**Gallus gallus RAP1B (Ras-related protein Rap-1b) [Q5ZHX1]**

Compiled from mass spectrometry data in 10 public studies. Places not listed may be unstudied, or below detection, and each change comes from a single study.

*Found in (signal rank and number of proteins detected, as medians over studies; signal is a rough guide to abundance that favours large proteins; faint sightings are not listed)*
- brain | rank 360 of 6300 (1 study)
- liver | rank 390 of 5300 (1 study)
- DF-1 cells (Gallus gallus with Infectious bursal disease virus) | rank 500 of 2900 (1 study)
- midbrain | rank 740 of 5800 (1 study)
- bursa of Fabricius (Gallus gallus with Reticuloendotheliosis virus) | rank 840 of 5600 (1 study)
- DF-1 cells | rank 640 of 2800 (1 study)
- DT40 cells | rank 1300 of 5100 (2 studies, 570 to 2000)
- upper beak epithelium | rank 860 of 1500 (1 study)
- embryonic fibroblasts | rank 1200 of 2300 (1 study)
- egg tooth | rank 950 of 1400 (1 study)

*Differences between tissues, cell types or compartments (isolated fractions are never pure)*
- Gallus gallus embryo cells | migrasomes (collagen) vs cell body | 2.4× higher (n=3)
- Gallus gallus embryo cells | migrasomes (trypsin) vs cell body | 2.2× higher (n=2)